Title: Glycine max C6TAN4 – protein-synthesizing GTPase

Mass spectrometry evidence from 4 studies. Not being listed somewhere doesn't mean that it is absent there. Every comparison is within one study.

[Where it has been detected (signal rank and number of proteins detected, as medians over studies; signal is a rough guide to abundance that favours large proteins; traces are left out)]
- seed  #810 of 3500 (1 study)
- alternative protein food  #1300 of 4300 (1 study)
- leaf  #1400 of 4500 (2 studies, 1200 to 1600)

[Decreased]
- first trifoliate leaves of soybean (Williams 82) seedlings grown hydroponically | low phosphate vs high phosphate | 1.7x (n=3)